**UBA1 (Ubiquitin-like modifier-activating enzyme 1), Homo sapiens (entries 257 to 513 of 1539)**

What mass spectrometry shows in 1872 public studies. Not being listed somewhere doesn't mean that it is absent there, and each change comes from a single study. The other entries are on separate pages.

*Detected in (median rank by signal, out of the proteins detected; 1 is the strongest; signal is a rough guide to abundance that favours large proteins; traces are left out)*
liver metastasis [#130 of 7000 (1 study)]
peripheral blood AML blasts [#110 of 5500 (1 study)]
skin fibroblasts [#96 of 3900 (10 studies, middle half 54 to 200)]
low-grade serous ovarian carcinoma cell lines [#110 of 5500 (1 study)]
RPE1 cells [#84 of 3000 (6 studies, 60 to 140)]
SGBS preadipocytes [#79 of 2600 (1 study)]
OSU-CLL cells [#45 of 840 (1 study)]
SCaBER cells [#110 of 5400 (1 study)]
umbilical cord blood [#73 of 2200 (1 study)]
spleen [#89 of 3200 (1 study)]
astrocytes (Homo sapiens with Severe acute respiratory syndrome coronavirus 2) [#120 of 5600 (1 study)]
UT-7 cells [#120 of 5900 (1 study)]
lung tumor [#110 of 4700 (5 studies, 34 to 360)]
perirhinal cortex [#110 of 4900 (1 study)]
glioblastoma tumor [#88 of 3100 (1 study)]
OCI-AML2 cells [#110 of 5200 (2 studies, 110 to 120)]
cerebellar white matter [#47 of 890 (1 study)]
pericytes (Homo sapiens with Severe acute respiratory syndrome coronavirus 2) [#130 of 6500 (1 study)]
P12-ICHIKAWA cells [#91 of 3300 (1 study)]
dermal microvascular endothelial cells [#130 of 6700 (2 studies, 73 to 180)]
renal proximal tubular epithelial cells [#140 of 7500 (1 study)]
adipose tissue mast cells [#86 of 3000 (1 study)]
entorhinal cortex [#110 of 4800 (1 study)]
iPSC-derived myoblasts [#120 of 5700 (1 study)]
renal proximal tubular epithelial cells (Homo sapiens with BK polyomavirus) [#140 of 7500 (1 study)]
glioblastoma [#94 of 3400 (8 studies, middle half 79 to 110)]
A549 cells (Homo sapiens with Human adenovirus C serotype 5) [#120 of 5600 (1 study)]
VCaP cells [#130 of 6300 (2 studies, 120 to 130)]
NCI-H838 cells [#90 of 3100 (1 study)]
brain microvascular endothelial cells [#110 of 4900 (5 studies, 110 to 270)]
TEX cells [#130 of 6800 (1 study)]
double-positive cells [#120 of 5800 (1 study)]
embryoid bodies [#140 of 7200 (1 study)]
A549-ACE2 cells [#120 of 5700 (3 studies, 48 to 440)]
NB1 cells [#150 of 8300 (2 studies, 78 to 220)]
SK-BR-3 cells [#120 of 5600 (3 studies, 40 to 760)]
ABC-1 cells [#94 of 3300 (1 study)]
Huh7 cells (Homo sapiens with SARS coronavirus) [#130 of 6500 (1 study)]
CA1 region of hippocampus [#120 of 5300 (1 study)]
mitral valve [#89 of 3000 (1 study)]
choroid plexus organoids [#130 of 6300 (1 study)]
hepatocyte-like cells [#94 of 3300 (1 study)]
HFF-1 cells (Homo sapiens with Human betaherpesvirus 5) [#120 of 5100 (1 study)]
BT40 cells [#110 of 4600 (1 study)]
HCT116 cells [#120 of 5100 (34 studies, middle half 84 to 210)]
Flp-In 293 cells [#140 of 7700 (1 study)]
trophectoderm stem cells [#91 of 3000 (1 study)]
SK-MEL-28 cells [#140 of 7000 (2 studies, 73 to 210)]
HBEC3-KT cells [#110 of 4600 (1 study)]
acute myeloid leukemia cells [#110 of 4300 (1 study)]
NCI-H1975 cells [#120 of 5500 (2 studies, 64 to 190)]
adrenal gland [#130 of 6300 (3 studies, 110 to 280)]
MelJuSo cells [#120 of 5000 (2 studies, 88 to 150)]
internal thoracic artery endothelial cells [#93 of 3000 (1 study)]
HK-2 cells (Homo sapiens with Severe acute respiratory syndrome coronavirus 2) [#110 of 4300 (1 study)]
medial ganglionic eminence [#47 of 760 (1 study)]
skin mast cells [#92 of 2900 (1 study)]
Hs 578T cells [#130 of 5600 (2 studies, 62 to 190)]
A549-ACE2 cells (Homo sapiens with Severe acute respiratory syndrome coronavirus 2) [#130 of 5700 (3 studies, 49 to 450)]
myospheres [#85 of 2500 (1 study)]
A375 cells [#130 of 5600 (16 studies, middle half 80 to 160)]
prostate tumor xenograft [#67 of 1500 (1 study)]
colorectal tumor [#110 of 4000 (5 studies, 88 to 350)]
C1R cells [#82 of 2200 (1 study)]
A549 cells (Homo sapiens with Influenza A virus) [#150 of 7100 (4 studies, 120 to 180)]
iPSC-derived dopaminergic neurons [#160 of 8800 (1 study)]
HUVEC [#140 of 6000 (7 studies, 58 to 280)]
A1847 cells [#120 of 4400 (1 study)]
medulloblastoma tumor [#160 of 8300 (1 study)]
bone marrow mesenchymal stromal cells [#120 of 4800 (2 studies, 120 to 130)]
neural progenitor cells [#140 of 5700 (5 studies, 19 to 380)]
triple-negative breast cancer cells [#85 of 2300 (1 study)]
mesenchymal stem cells [#120 of 4800 (4 studies, 82 to 1100)]
oocytes [#78 of 1900 (1 study)]
kidney cortex [#100 of 3100 (3 studies, 84 to 170)]
CHLA-266 cells [#94 of 2700 (1 study)]
PNT1A cells [#130 of 5300 (1 study)]
LUHMES cells [#120 of 4700 (2 studies, 78 to 170)]
SEM cells [#160 of 8100 (1 study)]
astrocytes (Homo sapiens with Human immunodeficiency virus 1 with Severe acute respiratory syndrome coronavirus 2) [#140 of 5600 (1 study)]
podocytes [#94 of 2700 (2 studies, 53 to 130)]
SCC61 cells [#100 of 3300 (1 study)]
striatum [#53 of 840 (1 study)]
HFFF-TERT fibroblasts (Homo sapiens with Human betaherpesvirus 5) [#150 of 7000 (2 studies, 140 to 170)]
KGN cells [#120 of 4100 (3 studies, 79 to 200)]
lymphoma cell lines [#180 of 9100 (1 study)]
dorsal subventricular zone [#51 of 770 (1 study)]
urothelial cells (Homo sapiens with BK polyomavirus) [#160 of 7500 (1 study)]
astrocytes [#120 of 4000 (3 studies, 77 to 180)]
A549 cells (Homo sapiens with Simian adenovirus Y25 with Severe acute respiratory syndrome coronavirus 2) [#150 of 6400 (1 study)]
MCF7 cells [#120 of 4100 (38 studies, middle half 61 to 190)]
brown adipocytes [#100 of 3100 (1 study)]
HaCaT cells (Homo sapiens with Human alphaherpesvirus 1) [#140 of 5800 (1 study)]
Merkel cell carcinoma xenograft tumor (Homo sapiens with Mus musculus) [#190 of 11000 (1 study)]
induced pluripotent stem cells [#160 of 7000 (20 studies, middle half 100 to 270)]
SK-N-BE(2) cells (Homo sapiens with Human alphaherpesvirus 3) [#140 of 5600 (1 study)]
embryonic stem cells [#160 of 7100 (6 studies, 86 to 200)]
cerebral thrombus [#43 of 530 (1 study)]
IMR-90 cells [#160 of 7500 (1 study)]
macrophages [#110 of 3600 (2 studies, 97 to 130)]
MEL202 R625G-DEG cells [#170 of 7900 (1 study)]
HPB-ALL cells [#110 of 3200 (1 study)]
urothelial cells [#160 of 7500 (1 study)]
HL-60 cells [#130 of 4600 (6 studies, 91 to 3700)]
SW480 cells [#150 of 6500 (9 studies, middle half 74 to 210)]
SK-N-SH cells (Homo sapiens with Japanese encephalitis virus) [#110 of 3200 (1 study)]
DLD-1 cells [#120 of 3800 (9 studies, middle half 92 to 150)]
breast tumor [#110 of 3200 (9 studies, middle half 91 to 120)]
iPSC-derived endothelial cells [#160 of 6700 (1 study)]
activated CD4+ T cells [#110 of 3400 (1 study)]
SK-N-SH cells [#110 of 3300 (1 study)]
iPSC-derived neural stem cells (Homo sapiens with Dengue virus) [#74 of 1500 (1 study)]
small intestine epithelium [#57 of 890 (1 study)]
BT-20 cells [#150 of 6000 (2 studies, 120 to 180)]
MNT-1 cells [#150 of 5800 (2 studies, 89 to 200)]
SK-N-SH cells (Homo sapiens with West Nile virus) [#110 of 3200 (1 study)]
Ishikawa cells [#140 of 5400 (2 studies, 130 to 160)]
pancreatic tumor epithelium [#110 of 3200 (1 study)]
iPSC-derived cardiac cells [#160 of 6800 (1 study)]
tumor pericytes [#150 of 5600 (1 study)]
PEER cells [#110 of 3400 (1 study)]
HEK293T cells (Homo sapiens with Human immunodeficiency virus 2) [#56 of 820 (1 study)]
urothelial tumor cells [#120 of 3700 (1 study)]
cortical plate [#100 of 2600 (1 study)]
THP-1 cells (Homo sapiens with Mycobacterium marinum) [#110 of 3100 (1 study)]
subplate [#57 of 830 (1 study)]
786-O cells [#80 of 1600 (3 studies, 73 to 150)]
H226 cells [#110 of 3100 (1 study)]
OCI cells [#110 of 2900 (1 study)]
iPSC-derived astrocytes [#160 of 6800 (4 studies, 110 to 310)]
IGROV1 cells [#140 of 5200 (1 study)]
low-density neutrophils [#120 of 3200 (1 study)]
SeAx cells [#120 of 3500 (1 study)]
monocytes [#110 of 2900 (4 studies, 89 to 300)]
PLB-985 cells [#160 of 5900 (1 study)]
SH-SY5Y cells [#170 of 7100 (16 studies, middle half 98 to 240)]
K029A cells [#160 of 6600 (1 study)]
HMy2.C1R cells [#180 of 7700 (1 study)]
paraganglioma [#120 of 3500 (1 study)]
fibroblasts (Homo sapiens with Human betaherpesvirus 5) [#170 of 6900 (1 study)]
RPTEC/TERT1 cells [#120 of 3300 (2 studies, 110 to 130)]
ALL-SIL cells [#120 of 3300 (1 study)]
pancreatic tumor [#150 of 5100 (4 studies, 140 to 160)]
hCMEC/D3 cells [#150 of 5500 (2 studies, 120 to 190)]
pleura [#150 of 5500 (1 study)]
NCI-H1568 cells [#180 of 7200 (1 study)]
lateral ganglionic eminence [#58 of 770 (1 study)]
RERF-LC-KJ cells [#120 of 3300 (1 study)]
HCA2 fibroblasts [#93 of 2000 (1 study)]
HEK293 Flp-In cells [#190 of 8400 (1 study)]
urothelial tumoroids [#130 of 3800 (1 study)]
THP-1 cells (Homo sapiens with Semliki Forest virus) [#150 of 4900 (1 study)]
PL45 cells [#100 of 2500 (1 study)]
lymph node [#95 of 2000 (1 study)]
H4 cells [#150 of 5100 (1 study)]
SW1710 cells [#110 of 2500 (1 study)]
A549 cells [#170 of 6200 (33 studies, middle half 120 to 220)]
liver sinusoidal endothelial cells [#180 of 6800 (1 study)]
Capan-2 cells [#100 of 2400 (3 studies, 78 to 140)]
iPSC-derived midbrain progenitor cells [#180 of 6700 (1 study)]
valve interstitial cells [#190 of 7600 (1 study)]
decidua [#94 of 1900 (1 study)]
colon mucosa [#130 of 3700 (4 studies, 120 to 140)]
mature monocyte-derived dendritic cells (Homo sapiens with human herpesvirus 1) [#130 of 3800 (1 study)]
OECM-1 cells [#180 of 6700 (1 study)]
NCM460 cells [#80 of 1300 (1 study)]
HPAF-II cells [#140 of 3800 (2 studies, 120 to 150)]
bladder cancer cell lines [#150 of 4900 (1 study)]
hESC-derived organoids [#190 of 7200 (1 study)]
mature monocyte-derived dendritic cells (Homo sapiens with human herpesvirus 2) [#140 of 3800 (1 study)]
RD cells (Homo sapiens with Enterovirus A71) [#110 of 2600 (1 study)]
thyroid gland [#140 of 4000 (3 studies, 71 to 170)]
MM.1S cells [#170 of 5600 (8 studies, middle half 140 to 220)]
coronary artery smooth muscle cells [#130 of 3600 (2 studies, 100 to 160)]
cartilage [#56 of 620 (1 study)]
colorectal cancer organoids [#150 of 4600 (4 studies, 53 to 340)]
liver endothelial cells [#210 of 8400 (1 study)]
oral squamous cell carcinoma tissue [#93 of 1700 (1 study)]
CFPAC-1 cells [#110 of 2200 (2 studies, 91 to 120)]
A375R cells [#170 of 5600 (1 study)]
hippocampus [#150 of 4100 (4 studies, 120 to 320)]
iPSC-derived neural stem cells [#88 of 1500 (1 study)]
dentate gyrus [#160 of 4900 (1 study)]
aortic endothelial cells [#180 of 6100 (2 studies, 110 to 250)]
pancreatic islets [#160 of 4700 (3 studies, 130 to 250)]
A549 cells (Homo sapiens with Severe acute respiratory syndrome coronavirus 2) [#150 of 4100 (4 studies, 100 to 300)]
iPSC-derived microglia [#160 of 4800 (4 studies, 86 to 270)]
BT12 cells [#110 of 2400 (1 study)]
Hs68 cells [#78 of 1200 (1 study)]
A-498 cells [#170 of 5300 (2 studies, 120 to 220)]
ARPE-19 cells [#190 of 6600 (2 studies, 160 to 220)]
C-33 A cells [#85 of 1400 (1 study)]
iPSC-derived neural stem cells (Homo sapiens with Zika virus) [#89 of 1500 (1 study)]
monocyte-derived mature dendritic cells (Homo sapiens with Human alphaherpesvirus 1) [#140 of 3900 (1 study)]
mature monocyte-derived dendritic cells [#140 of 3800 (1 study)]
intervertebral disc [#86 of 1400 (1 study)]
cerebral cortex [#160 of 4600 (6 studies, 69 to 400)]
endothelial cells [#120 of 2700 (2 studies, 110 to 130)]
cancer-associated fibroblasts [#190 of 6700 (2 studies, 91 to 290)]
SU.86.86 cells [#210 of 7900 (1 study)]
upper respiratory tract swabs (Homo sapiens with Severe acute respiratory syndrome coronavirus 2) [#81 of 1200 (1 study)]
jejunal enteroids [#190 of 6700 (1 study)]
lung airway cells [#90 of 1500 (1 study)]
naive B cells [#130 of 3300 (2 studies, 79 to 190)]
foreskin fibroblasts [#130 of 3000 (3 studies, 110 to 410)]
Calu-3 cells [#200 of 7400 (2 studies, 170 to 240)]
THP-1 cells [#160 of 4400 (20 studies, middle half 100 to 290)]
bronchial epithelial cells [#140 of 3700 (3 studies, 95 to 170)]
lung endothelial cells [#220 of 8500 (1 study)]
glomerulus [#96 of 1600 (6 studies, 40 to 420)]
NCI-H1650 cells [#140 of 3300 (1 study)]
meningioma [#78 of 1100 (3 studies, 47 to 92)]
monocyte-derived mature dendritic cells [#150 of 3900 (1 study)]
SUIT-2 cells [#110 of 2300 (2 studies, 88 to 140)]
teratoma [#140 of 3400 (1 study)]
melanoma [#210 of 7300 (3 studies, 130 to 360)]
OV81.2 cells [#210 of 7200 (1 study)]
bone marrow plasma cells [#170 of 4900 (2 studies, 52 to 290)]
monocyte-derived mature dendritic cells (Homo sapiens with Human alphaherpesvirus 2) [#150 of 3900 (1 study)]
brain endothelial cells [#230 of 8500 (1 study)]
LS174T cells [#170 of 4700 (2 studies, 110 to 220)]
AC16 cells (Homo sapiens with Severe acute respiratory syndrome coronavirus 2) [#160 of 4400 (1 study)]
SUIT-2.028 cells [#100 of 1700 (1 study)]
UMRC-2 cells [#120 of 2400 (1 study)]
Panc-1 cells [#180 of 5600 (8 studies, middle half 100 to 240)]
esophageal epithelium [#120 of 2500 (1 study)]
SK-N-SH cells (Homo sapiens with Severe acute respiratory syndrome coronavirus 2) [#170 of 4600 (1 study)]
ReN-derived astrocytes [#120 of 2300 (1 study)]
adrenal medulla [#120 of 2400 (1 study)]
HCC1937 cells [#160 of 4100 (1 study)]
spinal cord [#72 of 820 (1 study)]
OPM-2 cells [#230 of 8100 (1 study)]
colon cancer cells [#200 of 6100 (1 study)]
H1792 cells [#140 of 2900 (1 study)]
LP-1 cells [#230 of 8100 (1 study)]
blood outgrowth endothelial cells [#230 of 8300 (1 study)]
MCF7-TR cells [#91 of 1300 (1 study)]
HT-29 cells [#220 of 7100 (6 studies, 100 to 650)]
THP-1 macrophages [#140 of 3200 (11 studies, middle half 120 to 400)]
HPDE cells [#130 of 2500 (1 study)]
frontal cortex [#150 of 3500 (6 studies, 59 to 380)]
keratinocytes [#160 of 4100 (6 studies, 54 to 250)]
D283 Med cells [#250 of 9600 (1 study)]
SK-N-BE(2) cells [#210 of 6600 (2 studies, 120 to 300)]
uterine fluid [#130 of 2400 (1 study)]
breast [#120 of 2300 (6 studies, 110 to 290)]
SUP-T1 cells [#140 of 2700 (2 studies, 69 to 200)]
high-grade glioma [#150 of 3500 (2 studies, 130 to 180)]
HEL92.1.7 cells [#200 of 5800 (1 study)]
endothelial colony forming cells [#240 of 8300 (1 study)]
fibroblasts [#200 of 5700 (6 studies, 110 to 660)]
LGG275 astrocytoma cells [#190 of 5300 (1 study)]
MDA-MB-231 cells [#170 of 4100 (40 studies, middle half 110 to 300)]
BxPC-3 cells [#150 of 3300 (3 studies, 120 to 150)]
HPNE cells [#190 of 4900 (1 study)]
C-28/I2 cells [#160 of 3800 (1 study)]
cultured breast cell line [#220 of 6900 (1 study)]